== Cytidylate kinase (cmk), Streptococcus pneumoniae [Q97PK6] ==

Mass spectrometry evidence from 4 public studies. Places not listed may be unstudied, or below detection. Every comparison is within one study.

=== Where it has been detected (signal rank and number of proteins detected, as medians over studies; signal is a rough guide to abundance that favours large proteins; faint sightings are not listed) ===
- cultured cells | #410 of 1100 (4 studies, 260 to 450)

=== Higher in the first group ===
- cultures of Streptococcus pneumoniae strain 947 | RPMI with galactose vs serum | 1.7-fold (n=6)
- cultures of Streptococcus pneumoniae strain 947 | galactose vs glucose as sugar in RPMI | 1.6-fold (n=6)